== Rattus norvegicus Pten Phosphatidylinositol 3,4,5-trisphosphate 3-phosphatase and dual-specificity protein phosphatase PTEN [O54857] ==

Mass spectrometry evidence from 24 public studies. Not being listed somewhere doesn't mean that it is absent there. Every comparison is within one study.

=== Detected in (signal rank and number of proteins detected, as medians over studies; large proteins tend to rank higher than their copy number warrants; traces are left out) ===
  spinal cord | #1300 of 6200 (3 studies, 850 to 2600)
  INS-1E cells | #2400 of 10000 (1 study)
  hippocampus | #2600 of 5600 (5 studies, 2100 to 3700)
  nucleus accumbens | #2700 of 5900 (2 studies, 2300 to 3100)
  INS-1 832/13 cells | #2000 of 3200 (1 study)
  neurointermediate lobe of pituitary | #3100 of 7400 (2 studies, 2700 to 3600)
  neocortex | #2100 of 3300 (1 study)
  lateral septum | #2300 of 3800 (1 study)
  frontal cortex | #3000 of 5800 (2 studies, 2900 to 3100)
  cortical neurons | #2800 of 4700 (1 study)
  medial prefrontal cortex | #2900 of 4500 (1 study)
  cerebellum molecular layer | #3100 of 5100 (1 study)
  medial amygdala | #2900 of 4500 (1 study)
  cerebellar white matter | #3100 of 4900 (1 study)
  INS-1 cells | #3300 of 5000 (1 study)
  heart primordium | #4100 of 7200 (1 study)
  bone marrow mesenchymal stromal cells | #4500 of 7300 (1 study)
  cultured neuronal cells | #4300 of 6300 (1 study)

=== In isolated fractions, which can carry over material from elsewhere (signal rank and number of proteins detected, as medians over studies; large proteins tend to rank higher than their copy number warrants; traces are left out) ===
  INS-1E cells, cytoplasm | #1100 of 6800 (1 study)

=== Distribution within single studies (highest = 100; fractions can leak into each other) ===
  fractions of INS-1E cells: cytoplasm 100, whole 29, membranes 2, nucleus 1

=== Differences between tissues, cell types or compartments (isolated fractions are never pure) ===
  cytoplasm vs total lysate, in Rattus norvegicus INS-1E cells: 2.6× higher (n=3)
  membrane fraction vs total lysate, in Rattus norvegicus INS-1E cells: 17× lower (n=3)
  nucleus vs total lysate, in Rattus norvegicus INS-1E cells: 21× lower (n=3)